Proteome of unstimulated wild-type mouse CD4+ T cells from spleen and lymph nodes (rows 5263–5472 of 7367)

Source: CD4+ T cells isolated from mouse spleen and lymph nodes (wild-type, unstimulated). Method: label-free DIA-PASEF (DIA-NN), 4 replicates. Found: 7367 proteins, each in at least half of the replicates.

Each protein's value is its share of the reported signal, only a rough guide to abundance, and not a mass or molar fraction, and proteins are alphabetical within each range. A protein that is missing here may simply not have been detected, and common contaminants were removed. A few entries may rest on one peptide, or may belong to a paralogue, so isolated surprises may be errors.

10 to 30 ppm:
2410004B18Rik; Abcg3; Acd; Acot11; Acsf3; Adgb; Agfg2; Agpat4; Ahsg; Akap11; Alg14; Alg3; Arfip2; Arhgap12; Arhgap26; Arhgef11; Arl3; Arrdc1; Atf7; Atg5; Atp6v0a2; Aurkb; Bckdk; Bcs1l; Bfar; Bicral; Btg1; Ccnq.
Cd22; Cdc42bpa; Cenpo; Cep85; Cfap36; Chid1; Chmp7; Chn2; Chuk; Clk1; Cmtm6; Col12a1; Commd8; Coq4; Cox16; Crtc1; Crtc2; Ctdnep1; Ctsw; Ctu1; Cyth2; Cyth3; Dcn; Degs1; Dhx40; Diaph2; Dmac2; Dnajb12.
Dph2; Elovl5; Evi5l; Ext2; Eya3; Fam78a; Fam91a1; Fanci; Fastkd5; Fbxo42; Fig4; Fitm1; Foxn3; Fra10ac1; Frrs1; Fuca1; Get4; Gpatch11; Gpcpd1; Gramd2b; H2-Q8; Haus8; Heatr6; Helz; Hgh1; Hide1; Igkv8-24; Il4i1.
Ino80b; Inpp4a; Ipo11; Isca1; Kdm3a; Khdc4; Khnyn; Kif2c; Klhl36; Klhl41; Kmt2c; Lamp2; Lancl2; Lime1; Lrp1; LRWD1; Mad2l1bp; Mbnl2; Mettl5; Micu1; Mpig6b; Mpv17; Mrfap1; Mrm3; Mrpl49; Mybl2; Myo5a; Myof.
Nadk; Nde1; Nenf; Nfkbie; Nln; Nmt2; Npnt; Nsd2; Nsun4; Nsun6; Nxn; Pan3; Patz1; Pde6d; Pecr; Pex39; Pgs1; Pip4p2; Pip5k1a; Pla2g15; Pnpla7; Polm; Ptges; Ptgis; Ptprj; Pusl1; Pyroxd1; Q8WUR0 (Protein C19orf12 homolog).
Rad18; Rb1; Rbm41; Rcc1l; Rft1; Rpp14; Rwdd2b; Scarb2; Sdcbp; Sema4b; Serpine2; Sesn3; Sh3pxd2a; Slc35a1; Slc38a1; Slpi; Spryd7; Sptb; Ssna1; Stab2; Stx11; Tab2; Tarbp2; Tcf3; Ten1; Tfap4; Tfb1m; Thap1.
Tie1; Tigar; Tk1; Tk2; Tkfc; Tmed8; Tmem126a; Tmem168; Tmem192; Tmem243; Tnfaip3; Tpst2; Tpx2; Tradd; Trav4-4-dv10; Trbv16; Trim23; Trim32; Tsc2; Ttc9c; Txlng; Txndc9; Tyw1; Ubn2; Ubp1; Ugcg; Ugdh; Unc93b1.
Vps28; Wdr24; Wee1; Xirp2; Zfp236; Zfp362; Zfp953; Zfyve19; Znf260; Znf280d; Znf366; Znf526; Znf672; Zzz3.